larp1 La-related protein 1 isoform X2 in Danio rerio [A0A8M1QKI5]

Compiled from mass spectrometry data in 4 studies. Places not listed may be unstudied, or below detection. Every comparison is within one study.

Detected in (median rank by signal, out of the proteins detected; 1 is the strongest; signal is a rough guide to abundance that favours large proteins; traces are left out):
- PAC2 cells: rank 2200 of 6400 (1 study)
- liver: rank 2100 of 5200 (1 study)
- embryo: rank 3200 of 7700 (1 study)
- larval trunk: rank 3100 of 5700 (1 study)

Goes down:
- zebrafish PAC2 embryonic cell line cultured cells; day 14 (stationary phase) vs day 8 (exponential phase): 1.8× (n=4)
- zebrafish PAC2 embryonic cell line cultured cells; day 28 (late stationary phase) vs day 4 (early exponential phase): 2.4× (n=3)
- zebrafish PAC2 embryonic cell line cultured cells; day 18 (early stationary phase) vs day 7 (mid-exponential phase): 2.1× (n=3)